## Small polar metabolites in the heart of adult zebrafish raised in autoclaved water

Whole hearts were collected from control adult zebrafish housed in autoclaved facility water, as part of a study on how removing gut microbes changes metabolism in different organs. Tissue was ground frozen, extracted in cold methanol, acetonitrile and water, and analysed by HILIC LC-MS in negative ion mode.

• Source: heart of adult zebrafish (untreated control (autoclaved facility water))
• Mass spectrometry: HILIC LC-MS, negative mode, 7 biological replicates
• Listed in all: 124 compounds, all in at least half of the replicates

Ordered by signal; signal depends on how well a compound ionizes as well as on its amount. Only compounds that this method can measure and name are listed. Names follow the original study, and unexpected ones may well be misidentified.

• Taurine
• Glutamic acid
• Lactic acid
• Citric acid
• Malic acid
• Alanine
• Aspartic acid
• Citramalic acid
• 2-Hydroxyglutaric acid
• N-Acetylaspartic acid
• Glutathione
• Leucine
• Phosphoethanolamine
• 2-Hydroxybutyric acid
• Pantothenic acid
• Histidine
• Pyroglutamic acid
• Oxalic acid
• Isoleucine
• IMP
• Itaconic acid
• Valine
• Fumaric acid
• Phenylalanine
• Asparagine
• Aminoisobutyric acid
• Isocitric acid
• GABA
• ADP
• 4-Hydroxybenzaldehyde
• Benzoic acid
• 3-Hydroxybenzaldehyde
• 2-Phosphoglyceric acid
• 3-Phosphoglyceric acid
• Succinic acid
• Hexose phosphate
• Glycerol 3-phosphate
• Galactose 1-phosphate
• Mannose 6-phosphate
• beta-Glycerophosphoric acid
• Methylmalonic acid
• Serine
• 2-Oxoglutaric acid
• Threonine
• Allothreonine
• Triose phosphate
• UDP-N-acetylhexosamine
• Tyrosine
• Gluconic acid
• Maleic acid
• Proline
• N-Acetylasparagine
• Tryptophan
• Methionine
• Glycerol
• Phosphoenolpyruvic acid
• N-Acetylneuraminic acid
• Nicotinamide
• 3-Dehydroshikimic acid
• Sorbitol
• Galactitol
• myo-Inositol
• Homovanillic acid or Hydroxyphenyllactic acid
• Methylglyoxal
• Acrylic acid
• Uracil
• Anserine
• N-Acetylglutamic acid
• Glycine
• Raffinose
• Uridine
• UDP-glucuronic acid
• Lumichrome
• Glucose
• N-Methylglutamic acid
• Cellobiose
• Melibiose
• Cysteic acid
• N-Formylmethionine
• UMP
• GMP
• Fructose
• Arginine
• Maltose
• trans-Aconitic acid
• Tartaric acid
• N-Formylglycine
• Sucrose
• N-Acetylmethionine
• Lysine
• Ribose 5-phosphate
• Quinolinic acid
• 3-(2-Hydroxyphenyl)propanoic acid
• Azelaic acid
• 3-Sulfinoalanine
• Arabinose
• Xylitol
• Arabitol
• 2-Methoxyethanol
• CDP-Ethanolamine
• Mevalonic acid
• Thymine
• 2-Methylpropanal
• Stachyose
• 3-Methoxy-4-hydroxyphenylglycol
• Gluconolactone
• CMP
• 3,4-Dihydroxybenzoic acid
• Hypotaurine
• N-Acetylphenylalanine
• Erythritol
• Threitol
• ADP-ribose
• S-Adenosylhomocysteine
• 3-Hydroxybenzoic acid
• Glucaric acid
• N6-Isopentenyladenine
• Xylose
• AMP
• 2-Hydroxy-4-(methylthio)butyric acid
• Ornithine
• Dihydrouracil
• N-Acetylleucine
• Psicose

Taurine is the leading entry, followed by glutamate, lactate, citrate and malate. Citramalic acid and 2-hydroxyglutaric acid are isomers that give identical signals here, so they likely represent one compound. The heart holds blood, which contributes to the measured pool.